# DnaJ-like protein (CHLRE_17g701500v5) in Chlamydomonas reinhardtii

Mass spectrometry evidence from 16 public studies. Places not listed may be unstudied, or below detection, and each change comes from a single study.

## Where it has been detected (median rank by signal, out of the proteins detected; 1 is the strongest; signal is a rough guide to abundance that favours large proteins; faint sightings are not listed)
  cultured cells — rank 640 of 2400 (14 studies, middle half 560 to 700)

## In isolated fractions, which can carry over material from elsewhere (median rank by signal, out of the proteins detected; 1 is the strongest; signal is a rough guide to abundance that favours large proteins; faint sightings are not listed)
  cultured cells, extracellular vesicles — rank 270 of 1400 (1 study)
  cultured cells, thylakoids — rank 380 of 2200 (1 study)